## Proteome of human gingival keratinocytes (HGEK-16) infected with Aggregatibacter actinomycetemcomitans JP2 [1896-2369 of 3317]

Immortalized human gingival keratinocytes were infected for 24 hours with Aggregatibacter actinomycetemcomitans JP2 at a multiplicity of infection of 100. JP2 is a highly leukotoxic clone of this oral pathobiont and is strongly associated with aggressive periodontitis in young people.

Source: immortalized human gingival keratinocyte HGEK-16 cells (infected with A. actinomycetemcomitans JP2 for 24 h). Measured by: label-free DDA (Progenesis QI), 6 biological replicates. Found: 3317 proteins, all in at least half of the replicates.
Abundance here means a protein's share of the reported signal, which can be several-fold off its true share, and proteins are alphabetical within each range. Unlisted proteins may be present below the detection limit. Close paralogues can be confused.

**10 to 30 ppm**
  Protein 4.1 (A0A2R8Y570)
  Mth938 domain-containing protein (AAMDC)
  Protein AAR2 homolog (AAR2)
  Protein AATF (AATF)
  Acetyl-CoA carboxylase 1 (ACACA/ACACB)
  Golgi resident protein GCP60 (ACBD3)
  Cytoplasmic aconitate hydratase (ACO1)
  Acyl-coenzyme A thioesterase 1 (ACOT1/ACOT2)
  Lysosomal acid phosphatase (ACP2)
  Medium-chain acyl-CoA ligase ACSF2, mitochondrial (ACSF2)
  Periplasmic serine endoprotease DegP-like (ACT75_01780) from Aggregatibacter actinomycetemcomitans
  HemX protein (ACT75_04915) from Aggregatibacter actinomycetemcomitans
  Aminotransferase (ACT75_06365) from Aggregatibacter actinomycetemcomitans
  DoxX subfamily protein (ACT75_11195) from Aggregatibacter actinomycetemcomitans
  Actin-related protein 5 (ACTR5)
  Acireductone dioxygenase (ADI1)
  Peptidyl-prolyl cis-trans isomerase (ADJ80_02880) from Aggregatibacter actinomycetemcomitans
  Chemotaxis protein (ADJ80_02910) from Aggregatibacter actinomycetemcomitans
  30S ribosomal protein S1 (ADJ80_06335) from Aggregatibacter actinomycetemcomitans
  Lipoprotein HlpB (ADJ80_07985) from Aggregatibacter actinomycetemcomitans
  Pyruvate kinase (ADJ80_08300) from Aggregatibacter actinomycetemcomitans
  Preprotein translocase (ADJ80_09835) from Aggregatibacter actinomycetemcomitans
  Activity-dependent neuroprotector homeobox protein (ADNP)
  Actin filament-associated protein 1-like 2 (AFAP1L2)
  N(4)-(beta-N-acetylglucosaminyl)-L-asparaginase (AGA)
  AH receptor-interacting protein (AIP)
  A-kinase anchor protein 8-like (AKAP8L)
  Aldehyde dehydrogenase X, mitochondrial (ALDH1B1)
  Aldehyde dehydrogenase, mitochondrial (ALDH2)
  AP-1 complex subunit gamma-1 (AP1G1)
  AP-2 complex subunit alpha-2 (AP2A2)
  AP complex subunit sigma (AP2S1)
  Amyloid beta precursor like protein 2 (APLP2)
  MICOS complex subunit MIC26 (APOO)
  RNA helicase aquarius (AQR)
  ADP-ribosylation factor 5 (ARF5)
  Arfaptin-2 (ARFIP2)
  Rho guanine nucleotide exchange factor 1 (ARHGEF1)
  Rho guanine nucleotide exchange factor 2 (ARHGEF2)
  V-type proton ATPase subunit C 1 (ATP6V1C1)
  V-type proton ATPase subunit D (ATP6V1D)
  Ataxin-10 (ATXN10)
  Ataxin-3 (ATXN3)
  Large proline-rich protein BAG6 (BAG6)
  BAR/IMD domain-containing adapter protein 2-like 1 (BAIAP2L1)
  B-cell lymphoma/leukemia 10 (BCL10)
  Protein bicaudal D homolog 2 (BICD2)
  Biogenesis of lysosome-related organelles complex 1 subunit 2 (BLOC1S2)
  Basic leucine zipper and W2 domain-containing protein 2 (BZW2)
  Cholesin (C7orf50)
  Caspase-1 (CASP1)
  Caspase-4 (CASP4)
  Coiled-coil domain-containing protein 43 (CCDC43)
  Coiled-coil domain-containing protein 50 (CCDC50)
  Cadherin-3 (CDH3)
  CDKN2AIP N-terminal-like protein (CDKN2AIPNL)
  CCAAT/enhancer-binding protein zeta (CEBPZ)
  Calcium homeostasis endoplasmic reticulum protein (CHERP)
  Charged multivesicular body protein 2a (CHMP2A)
  Charged multivesicular body protein 4a (CHMP4A)
  Charged multivesicular body protein 5 (CHMP5)
  Charged multivesicular body protein 6 (CHMP6)
  Cysteine and histidine-rich domain-containing protein 1 (CHORDC1)
  Calcineurin B homologous protein 1 (CHP1)
  Probable cytosolic iron-sulfur protein assembly protein CIAO1 (CIAO1)
  Cyclin-dependent kinases regulatory subunit 1 (CKS1B)
  Chloride intracellular channel protein 3 (CLIC3)
  CAP-Gly domain-containing linker protein 1 (CLIP1)
  Chaperone protein ClpB (clpB) from Aggregatibacter actinomycetemcomitans
  N-acylneuraminate cytidylyltransferase (CMAS)
  Carboxymethylenebutenolidase homolog (CMBL)
  CCR4-NOT transcription complex subunit 3 (CNOT3)
  2',3'-cyclic-nucleotide 3'-phosphodiesterase (CNP)
  COMM domain-containing protein 8 (COMMD8)
  COP9 signalosome complex subunit 7a (COPS7A)
  Coronin-1A (CORO1A)
  Cleavage and polyadenylation specificity factor subunit 1 (CPSF1)
  Cleavage and polyadenylation specificity factor subunit 7 (CPSF7)
  Carnitine O-palmitoyltransferase 1, liver isoform (CPT1A)
  Tyrosine-protein kinase CSK (CSK)
  Casein kinase I isoform delta (CSNK1D)
  Chondroitin sulfate proteoglycan 4 (CSPG4)
  Cysteine and glycine-rich protein 2 (CSRP2)
  Cleavage stimulation factor subunit 2 tau variant (CSTF2T)
  Cullin-2 (CUL2)
  Cullin-3 (CUL3)
  Diacylglycerol lipase-beta (DAGLB)
  Lipoamide acyltransferase component of branched-chain alpha-keto acid dehydrogenase complex, mitochondrial (DBT)
  Deoxycytidine kinase (DCK)
  m7GpppX diphosphatase (DCPS)
  Dihydrofolate reductase (DHFR)
  Dehydrogenase/reductase SDR family member 4 (DHRS4)
  Dehydrogenase/reductase SDR family member 7B (DHRS7B)
  Exosome complex exonuclease RRP44 (DIS3)
  DnaJ homolog subfamily A member 3, mitochondrial (DNAJA3)
  Aspartyl aminopeptidase (DNPEP)
  Dolichol-phosphate mannosyltransferase subunit 1 (DPM1)
  Desmocollin-1 (DSC1)
  Desmoglein-1 (DSG1)
  Endothelin-converting enzyme 1 (ECE1)
  Proteasome adapter and scaffold protein ECM29 (ECPAS)
  Enhancer of mRNA-decapping protein 4 (EDC4)
  EH domain-binding protein 1 (EHBP1)
  Probable RNA-binding protein EIF1AD (EIF1AD)
  Translation initiation factor eIF-2B subunit alpha (EIF2B1)
  Eukaryotic initiation factor 4A-II (EIF4A2)
  Zinc phosphodiesterase ELAC protein 2 (ELAC2)
  Endoplasmic reticulum membrane protein complex subunit 7 (EMC7)
  ER membrane protein complex subunit 8 (EMC8)
  Echinoderm microtubule-associated protein-like 2 (EML2)
  Echinoderm microtubule-associated protein-like 4 (EML4)
  Enolase (eno) from Aggregatibacter actinomycetemcomitans
  Transcription and mRNA export factor ENY2 (ENY2)
  Epoxide hydrolase 1 (EPHX1)
  Epidermal growth factor receptor substrate 15 (EPS15)
  Epidermal growth factor receptor substrate 15-like 1 (EPS15L1)
  Endoplasmic reticulum aminopeptidase 2 (ERAP2)
  Endoplasmic reticulum metallopeptidase 1 (ERMP1)
  Epithelial splicing regulatory protein 1 (ESRP1)
  Exocyst complex component 8 (EXOC8)
  Exosome complex component RRP41 (EXOSC4)
  Exosome complex component MTR3 (EXOSC6)
  Exosome complex component RRP42 (EXOSC7)
  Protein FAM160B1 (FAM160B1)
  Protein FAM3C (FAM3C)
  Protein FAM50A (FAM50A)
  Fragile X messenger ribonucleoprotein 1 (FMR1)
  Protein farnesyltransferase/geranylgeranyltransferase type-1 subunit alpha (FNTA)
  Fos-related antigen 2 (FOSL2)
  RNA-binding protein FXR2 (FXR2)
  Lysosomal alpha-glucosidase (GAA)
  UDP-glucose 4-epimerase (GALE)
  GTPase-activating protein and VPS9 domain-containing protein 1 (GAPVD1)
  H/ACA ribonucleoprotein complex subunit 1 (GAR1)
  Grancalcin (GCA)
  Gem-associated protein 6 (GEMIN6)
  Elongation factor G, mitochondrial (GFM1)
  DNA replication complex GINS protein PSF2 (GINS2)
  DNA replication complex GINS protein PSF3 (GINS3)
  DNA replication complex GINS protein SLD5 (GINS4)
  PDZ domain-containing protein GIPC1 (GIPC1)
  Mannose-1-phosphate guanylyltransferase regulatory subunit alpha (GMPPA)
  Mannose-1-phosphate guanylyltransferase catalytic subunit beta (GMPPB)
  Guanine nucleotide-binding protein G(q) subunit alpha (GNAQ)
  Guanine nucleotide-binding protein subunit beta-4 (GNB4)
  Glucosamine-6-phosphate deaminase 1 (GNPDA1)
  Golgin subfamily B member 1 (GOLGB1)
  Glypican-1 (GPC1)
  Gephyrin (GPHN)
  2,3-bisphosphoglycerate-dependent phosphoglycerate mutase (gpmA) from Aggregatibacter actinomycetemcomitans
  Protein GPR107 (GPR107)
  COP9 signalosome complex subunit 1 (GPS1)
  Phospholipid hydroperoxide glutathione peroxidase GPX4 (GPX4)
  Probable glutathione peroxidase 8 (GPX8)
  G-rich sequence factor 1 (GRSF1)
  Glutamate-rich WD repeat-containing protein 1 (GRWD1)
  Gasdermin-E (GSDME)
  Glutathione S-transferase kappa 1 (GSTK1)
  Glutathione S-transferase Mu 3 (GSTM3)
  General transcription factor II-I (GTF2I)
  Beta-glucuronidase (GUSB)
  RING-type E3 ubiquitin transferase (H0Y626)
  Host cell factor 1 (HCFC1)
  Hepatoma-derived growth factor-related protein 3 (HDGFL3)
  HEAT repeat-containing protein 1 (HEATR1)
  HLA class I histocompatibility antigen, C alpha chain (HLA-C)
  Heterogeneous nuclear ribonucleoprotein C-like 1 (HNRNPCL1/HNRNPCL3/HNRNPCL4)
  Heterogeneous nuclear ribonucleoprotein L-like (HNRNPLL)
  Hydroxysteroid dehydrogenase-like protein 2 (HSDL2)
  Protein HTATIP2 (HTATIP2)
  Serine protease HTRA2, mitochondrial (HTRA2)
  E3 ubiquitin-protein ligase HUWE1 (HUWE1)
  Isocitrate dehydrogenase [NAD] subunit beta, mitochondrial (IDH3B)
  Isocitrate dehydrogenase [NAD] subunit gamma, mitochondrial (IDH3G)
  Interferon-induced 35 kDa protein (IFI35)
  Immunoglobulin-binding protein 1 (IGBP1)
  Insulin-like growth factor-binding protein 7 (IGFBP7)
  Inhibitor of nuclear factor kappa-B kinase-interacting protein (IKBIP)
  Interleukin-36 gamma (IL36G)
  Integrin-linked kinase-associated serine/threonine phosphatase 2C (ILKAP)
  Inositol monophosphatase 2 (IMPA2)
  Importin-11 (IPO11)
  Interferon regulatory factor 2-binding protein 2 (IRF2BP2)
  Immunity-related GTPase family Q protein (IRGQ)
  IST1 homolog (IST1)
  E3 ubiquitin-protein ligase Itchy homolog (ITCH)
  Integrin beta-6 (ITGB6)
  Inositol 1,4,5-trisphosphate-gated calcium channel ITPR3 (ITPR3)
  Protein IWS1 homolog (IWS1)
  Transcription factor Jun (JUN)
  BTB/POZ domain-containing protein KCTD12 (KCTD12)
  Kinesin-like protein KIF2A (KIF2A)
  Keratin, type II cytoskeletal 4 (KRT4)
  Keratin, type II cytoskeletal 73 (KRT73/KRT74)
  Ragulator complex protein LAMTOR2 (LAMTOR2)
  La-related protein 4B (LARP4B)
  Delta(14)-sterol reductase LBR (LBR)
  LEM domain-containing protein 2 (LEMD2)
  Inner nuclear membrane protein Man1 (LEMD3)
  Lethal(2) giant larvae protein homolog 1 (LLGL1)
  Leucyl-cystinyl aminopeptidase (LNPEP)
  Leucine-rich repeat-containing protein 40 (LRRC40)
  Volume-regulated anion channel subunit LRRC8A (LRRC8A)
  Protein LSM14 homolog B (LSM14B)
  U6 snRNA-associated Sm-like protein LSm4 (LSM4)
  Lipolysis-stimulated lipoprotein receptor (LSR)
  Leucine zipper transcription factor-like protein 1 (LZTFL1)
  Microtubule-actin cross-linking factor 1, isoforms 1/2/3/4/5 (MACF1)
  Core histone macro-H2A.2 (MACROH2A2)
  Dual specificity mitogen-activated protein kinase kinase 3 (MAP2K3)
  Ensconsin (MAP7)
  Mitogen-activated protein kinase 14 (MAPK14)
  Mitogen-activated protein kinase 3 (MAPK3)
  Mini-chromosome maintenance complex-binding protein (MCMBP)
  Mapk-regulated corepressor-interacting protein 1 (MCRIP1)
  Protein MEMO1 (MEMO1)
  Microfibrillar-associated protein 1 (MFAP1)
  Mitochondrial fission factor (MFF)
  Alpha-1,3-mannosyl-glycoprotein 2-beta-N-acetylglucosaminyltransferase (MGAT1)
  Transport and Golgi organization protein 1 homolog (MIA3)
  Matrix metalloproteinase-9 (MMP9)
  Helicase MOV-10 (MOV10)
  Myelin protein zero-like protein 1 (MPZL1)
  Large ribosomal subunit protein uL15m (MRPL15)
  Large ribosomal subunit protein bL19m (MRPL19)
  Large ribosomal subunit protein mL43 (MRPL43)
  Large ribosomal subunit protein mL46 (MRPL46)
  Large ribosomal subunit protein mL62 (MRPL58)
  Small ribosomal subunit protein uS14m (MRPS14)
  Small ribosomal subunit protein mS22 (MRPS22)
  Small ribosomal subunit protein mS27 (MRPS27)
  Mitochondrial carrier homolog 1 (MTCH1)
  Mitochondrial carrier homolog 2 (MTCH2)
  Monofunctional C1-tetrahydrofolate synthase, mitochondrial (MTHFD1L)
  Unconventional myosin-XVIIIa (MYO18A)
  Unconventional myosin-VI (MYO6)
  NEDD4-binding protein 1 (N4BP1)
  NEDD8-activating enzyme E1 regulatory subunit (NAE1)
  Asparagine--tRNA ligase, cytoplasmic (NARS)
  RNA cytidine acetyltransferase (NAT10)
  Condensin complex subunit 1 (NCAPD2)
  Nuclear cap-binding protein subunit 2 (NCBP2)
  BOS complex subunit NCLN (NCLN)
  NADH dehydrogenase [ubiquinone] 1 alpha subcomplex subunit 6 (NDUFA6)
  NADH dehydrogenase [ubiquinone] flavoprotein 1, mitochondrial (NDUFV1)
  Adaptin ear-binding coat-associated protein 2 (NECAP2)
  Negative elongation factor A (NELFA)
  Negative elongation factor B (NELFB)
  Na(+)/H(+) exchange regulatory cofactor NHE-RF1 (NHERF1)
  Na(+)/H(+) exchange regulatory cofactor NHE-RF2 (NHERF2)
  NIF3-like protein 1 (NIF3L1)
  MKI67 FHA domain-interacting nucleolar phosphoprotein (NIFK)
  Deaminated glutathione amidase (NIT1)
  N-myc-interactor (NMI)
  Nicotinamide N-methyltransferase (NNMT)
  RNA-binding protein NOB1 (NOB1)
  Nucleolar complex protein 2 homolog (NOC2L)
  Nucleolar protein 16 (NOP16)
  Nitric oxide synthase-interacting protein (NOSIP)
  Ribosyldihydronicotinamide dehydrogenase [quinone] (NQO2)
  Vesicle-fusing ATPase (NSF)
  5'-nucleotidase (NT5E)
  N-terminal Xaa-Pro-Lys N-methyltransferase 1 (NTMT1)
  Cytosolic Fe-S cluster assembly factor NUBP1 (NUBP1)
  Bis(5'-nucleosyl)-tetraphosphatase [asymmetrical] (NUDT2)
  Nuclear pore complex protein Nup107 (NUP107)
  Nuclear pore complex protein Nup155 (NUP155)
  Nuclear pore complex protein Nup214 (NUP214)
  Nucleoporin NUP35 (NUP35)
  Nucleoporin Nup37 (NUP37)
  Nuclear pore complex protein Nup98-Nup96 (NUP98)
  Nuclear RNA export factor 1 (NXF1)
  2'-5'-oligoadenylate synthase 3 (OAS3)
  OCIA domain-containing protein 1 (OCIAD1)
  Opioid growth factor receptor (OGFR)
  ORM1-like protein 2 (ORMDL2)
  Oxysterol-binding protein-related protein 3 (OSBPL3)
  Oxysterol-binding protein-related protein 8 (OSBPL8)
  Ubiquitin thioesterase otulin (OTULIN)
  Mitochondrial inner membrane protein OXA1L (OXA1L)
  Succinyl-CoA:3-ketoacid coenzyme A transferase 1, mitochondrial (OXCT1)
  Prolyl 3-hydroxylase 1 (P3H1)
  Protein kinase C and casein kinase substrate in neurons protein 2 (PACSIN2)
  Serine/threonine-protein kinase PAK 1 (PAK1)
  Protein mono-ADP-ribosyltransferase PARP14 (PARP14)
  PRKC apoptosis WT1 regulator protein (PAWR)
  Protein PAXX (PAXX)
  Pyruvate dehydrogenase protein X component, mitochondrial (PDHX)
  Sister chromatid cohesion protein PDS5 homolog A (PDS5A)
  6-phosphofructo-2-kinase/fructose-2,6-bisphosphatase 2 (PFKFB2)
  Phosphoglycerate kinase (pgk) from Aggregatibacter actinomycetemcomitans
  Phosphoacetylglucosamine mutase (PGM3)
  GPI-anchor transamidase component PIGT (PIGT)
  PIH1 domain-containing protein 1 (PIH1D1)
  Prolactin-inducible protein (PIP)
  Phosphatidylinositol 5-phosphate 4-kinase type-2 gamma (PIP4K2C)
  Presequence protease, mitochondrial (PITRM1)
  Serine/threonine-protein kinase N2 (PKN2)
  Plakophilin-2 (PKP2)
  1-phosphatidylinositol 4,5-bisphosphate phosphodiesterase gamma-1 (PLCG1)
  Pleckstrin-2 (PLEK2)
  Procollagen-lysine,2-oxoglutarate 5-dioxygenase 2 (PLOD2)
  Phosphomevalonate kinase (PMVK)
  Pinin (PNN)
  GDP-fucose protein O-fucosyltransferase 1 (POFUT1)
  Polymerase delta-interacting protein 3 (POLDIP3)
  DNA-directed RNA polymerase II subunit RPB4 (POLR2D)
  DNA-directed RNA polymerases I, II, and III subunit RPABC1 (POLR2E)
  Amidophosphoribosyltransferase (PPAT)
  Phosphopantothenate--cysteine ligase (PPCS)
  Peptidyl-prolyl cis-trans isomerase-like 3 (PPIL3)
  Serine/threonine-protein phosphatase PP1-gamma catalytic subunit (PPP1CC)
  Serine/threonine-protein phosphatase 2A 65 kDa regulatory subunit A beta isoform (PPP2R1B)
  Serine/threonine-protein phosphatase 4 catalytic subunit (PPP4C)
  Serine/threonine-protein phosphatase 6 regulatory subunit 3 (PPP6R3)
  Prolactin regulatory element-binding protein (PREB)
  5'-AMP-activated protein kinase catalytic subunit alpha-1 (PRKAA1)
  Proline and serine-rich protein 2 (PROSER2)
  U4/U6 small nuclear ribonucleoprotein Prp3 (PRPF3)
  Ribose-phosphate pyrophosphokinase 1 (PRPS1)
  Phosphoribosyl pyrophosphate synthase-associated protein 2 (PRPSAP2)
  Protein PRRC2C (PRRC2C)
  Ribose-phosphate pyrophosphokinase (prs) from Aggregatibacter actinomycetemcomitans
  Presenilin-1 (PSEN1)
  PC4 and SFRS1-interacting protein (PSIP1)
  Phosphoserine phosphatase (PSPH)
  Polypyrimidine tract-binding protein 3 (PTBP3)
  N-acetyltaurine hydrolase (PTER)
  Prostaglandin E synthase 2 (PTGES2)
  Prostaglandin G/H synthase 2 (PTGS2)
  Tyrosine-protein phosphatase non-receptor type 12 (PTPN12)
  Tyrosine-protein phosphatase non-receptor type 6 (PTPN6)
  Receptor-type tyrosine-protein phosphatase F (PTPRF)
  Peptidyl-tRNA hydrolase 2, mitochondrial (PTRH2)
  Transcriptional activator protein Pur-alpha (PURA)
  Pyrroline-5-carboxylate reductase 2 (PYCR2)
  Pyruvate kinase (pyk) from Aggregatibacter actinomycetemcomitans
  Partner of Y14 and mago (PYM1)
  Ras-related protein Rab-23 (RAB23)
  Rab3 GTPase-activating protein catalytic subunit (RAB3GAP1)
  Ras-related protein Rab-5B (RAB5B)
  Rab GTPase-binding effector protein 1 (RABEP1)
  Ras-related protein Rap-2b (RAP2B)
  RNA-binding protein 26 (RBM26)
  RNA-binding motif, single-stranded-interacting protein 1 (RBMS1)
  Retinol-binding protein 1 (RBP1)
  REST corepressor 3 (RCOR3)
  Receptor expression-enhancing protein 5 (REEP5)
  RalBP1-associated Eps domain-containing protein 1 (REPS1)
  GTP-binding protein Rheb (RHEB)
  Receptor-interacting serine/threonine-protein kinase 1 (RIPK1)
  Regulator of microtubule dynamics protein 3 (RMDN3)
  Ribonuclease H2 subunit A (RNASEH2A)
  E3 ubiquitin-protein ligase RNF13 (RNF13)
  mRNA cap guanine-N(7) methyltransferase (RNMT)
  RNA-binding protein with serine-rich domain 1 (RNPS1)
  Rho-associated protein kinase 2 (ROCK2)
  RNA polymerase II-associated protein 3 (RPAP3)
  Ribosomal protein uL30-like (RPL7L1)
  50S ribosomal protein L3 (rplC) from Aggregatibacter actinomycetemcomitans
  50S ribosomal protein L11 (rplK) from Aggregatibacter actinomycetemcomitans
  50S ribosomal protein L17 (rplQ) from Aggregatibacter actinomycetemcomitans
  50S ribosomal protein L19 (rplS) from Aggregatibacter actinomycetemcomitans
  50S ribosomal protein L20 (rplT) from Aggregatibacter actinomycetemcomitans
  50S ribosomal protein L21 (rplU) from Aggregatibacter actinomycetemcomitans
  Ribosomal protein S6 kinase alpha-1 (RPS6KA1)
  30S ribosomal protein S4 (rpsD) from Aggregatibacter actinomycetemcomitans
  30S ribosomal protein S20 (rpsT) from Aggregatibacter actinomycetemcomitans
  Ribosomal RNA processing protein 1 homolog A (RRP1)
  Ribosome biogenesis regulatory protein homolog (RRS1)
  SAP30-binding protein (SAP30BP)
  Spliceosome associated factor 3, U4/U6 recycling protein (SART3)
  Glyceraldehyde-3-phosphate dehydrogenase (SCC1398_0200380) from Aggregatibacter actinomycetemcomitans
  Putrescine-binding periplasmic protein (SCC1398_0205080) from Aggregatibacter actinomycetemcomitans
  Pyruvate formate-lyase (SCC1398_0205965) from Aggregatibacter actinomycetemcomitans
  Stromal cell-derived factor 2-like protein 1 (SDF2L1)
  SEC23-interacting protein (SEC23IP)
  Protein transport protein Sec31A (SEC31A)
  Translocation protein SEC62 (SEC62)
  Septin-6 (SEPTIN6)
  Negative modulator of initiation of replication (seqA) from Aggregatibacter actinomycetemcomitans
  Serpin B13 (SERPINB13)
  Histone-lysine N-methyltransferase SETD7 (SETD7)
  Small glutamine-rich tetratricopeptide repeat-containing protein beta (SGTB)
  Endophilin-B2 (SH3GLB2)
  SHC-transforming protein 1 (SHC1)
  Adenosine 3'-phospho 5'-phosphosulfate transporter 1 (SLC35B2)
  Schlafen family member 5 (SLFN5)
  Beta-2-syntrophin (SNTB2)
  SNW domain-containing protein 1 (SNW1)
  Sorting nexin-5 (SNX5)
  Sterol O-acyltransferase 1 (SOAT1)
  Ankyrin repeat domain-containing protein SOWAHC (SOWAHC)
  Nuclear autoantigen Sp-100 (SP100)
  C-Jun-amino-terminal kinase-interacting protein 4 (SPAG9)
  SPATS2-like protein (SPATS2L)
  Cytospin-B (SPECC1)
  Kunitz-type protease inhibitor 2 (SPINT2)
  Sepiapterin reductase (SPR)
  Proto-oncogene tyrosine-protein kinase Src (SRC/FYN)
  SRSF protein kinase 1 (SRPK1)
  Signal recognition particle receptor subunit alpha (SRPRA)
  Serine/arginine repetitive matrix protein 1 (SRRM1)
  Serine/arginine-rich splicing factor 10 (SRSF10)
  Serine/arginine-rich splicing factor 5 (SRSF5)
  Sulfiredoxin-1 (SRXN1)
  Signal transducing adapter molecule 2 (STAM2)
  STAM-binding protein (STAMBP)
  Signal transducer and activator of transcription 3 (STAT3)
  Striatin (STRN)
  Syntaxin-4 (STX4)
  Syntaxin-6 (STX6)
  Syntaxin-binding protein 2 (STXBP2)
  Inactive C-alpha-formylglycine-generating enzyme 2 (SUMF2)
  Transforming acidic coiled-coil-containing protein 1 (TACC1)
  Transforming acidic coiled-coil-containing protein 3 (TACC3)
  Deoxyribonuclease TATDN1 (TATDN1)
  Tubulin-specific chaperone E (TBCE)
  Transducin beta-like protein 2 (TBL2)
  Transducin beta-like protein 3 (TBL3)
  FAST kinase domain-containing protein 4 (TBRG4)
  Protein THEM6 (THEM6)
  Thimet oligopeptidase (THOP1)
  THUMP domain-containing protein 1 (THUMPD1)
  Nucleolysin TIAR (TIAL1)
  Complex I assembly factor TIMMDC1, mitochondrial (TIMMDC1)
  Transmembrane 9 superfamily member 2 (TM9SF2)
  Transmembrane emp24 domain-containing protein 4 (TMED4)
  Transmembrane protein 106B (TMEM106B)
  Transmembrane protein 192 (TMEM192)
  Transmembrane protein 209 (TMEM209)
  Transmembrane protein 40 (TMEM40)
  Protein O-mannosyl-transferase TMTC3 (TMTC3)
  Thioredoxin-related transmembrane protein 2 (TMX2)
  Tensin-4 (TNS4)
  Trophoblast glycoprotein (TPBG)
  Thyroid receptor-interacting protein 11 (TRIP11)
  Thyroid receptor-interacting protein 6 (TRIP6)
  Telomerase RNA component interacting RNase (TRIR)
  tRNA (guanine(26)-N(2))-dimethyltransferase (TRMT1)
  Tetratricopeptide repeat protein 1 (TTC1)
  Twinfilin-2 (TWF2)
  U2 snRNP-associated SURP motif-containing protein (U2SURP)
  NEDD8-activating enzyme E1 catalytic subunit (UBA3)
  Ubiquitin-associated protein 2 (UBAP2)
  Ubiquitin/ISG15-conjugating enzyme E2 L6 (UBE2L6)
  Ubiquilin-2 (UBQLN2)
  Ubiquilin-4 (UBQLN4)
  E3 ubiquitin-protein ligase UBR4 (UBR4)
  Uridine-cytidine kinase 2 (UCK2)
  Ubiquitin-fold modifier-conjugating enzyme 1 (UFC1)
  Uroporphyrinogen decarboxylase (UROD)
  Ubiquitin carboxyl-terminal hydrolase 24 (USP24)
  U4/U6.U5 tri-snRNP-associated protein 2 (USP39)
  Ubiquitin carboxyl-terminal hydrolase 9X (USP9X)
  Vacuolar protein-sorting-associated protein 25 (VPS25)
  Vacuolar protein sorting-associated protein 4A (VPS4A)
  WW domain-binding protein 4 (WBP4)
  WD repeat-containing protein 18 (WDR18)
  WD repeat-containing protein 44 (WDR44)
  WD repeat-containing protein 75 (WDR75)
  ATPase WRNIP1 (WRNIP1)
  Pre-mRNA-splicing regulator WTAP (WTAP)
  Exportin-5 (XPO5)
  Exportin-T (XPOT)
  YLP motif-containing protein 1 (YLPM1)
  Zinc finger CCCH domain-containing protein 15 (ZC3H15)
  Zinc finger CCCH domain-containing protein 4 (ZC3H4)
  Zinc finger CCHC domain-containing protein 8 (ZCCHC8)
  Abscission/NoCut checkpoint regulator (ZFYVE19)
  Zinc finger protein 185 (ZNF185)
  Zinc finger protein ZPR1 (ZPR1)
  Zinc finger Ran-binding domain-containing protein 2 (ZRANB2)
  Centromere/kinetochore protein zw10 homolog (ZW10)